## Nep5, Neprilysin 5, isoform D, Drosophila melanogaster

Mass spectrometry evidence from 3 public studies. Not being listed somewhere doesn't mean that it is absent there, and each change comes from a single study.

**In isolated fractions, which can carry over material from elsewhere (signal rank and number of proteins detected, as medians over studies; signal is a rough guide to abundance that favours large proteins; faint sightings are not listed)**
• S2 cells, lipid droplets; #420 of 4100 (1 study)

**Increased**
• P. entomophila infection (16 h) vs uninfected — dissected guts of adult female Drosophila melanogaster — 1.8-fold (n=5)
• RpS3 heterozygous mutant vs wild type — wing imaginal discs of third-instar larvae of Drosophila melanogaster — 2.7-fold (n=3)

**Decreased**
• additional heterozygous Xrp1 M2-73 mutation vs RpS3 heterozygous mutant alone — wing imaginal discs of third-instar larvae of Drosophila melanogaster — 2.2-fold (n=3)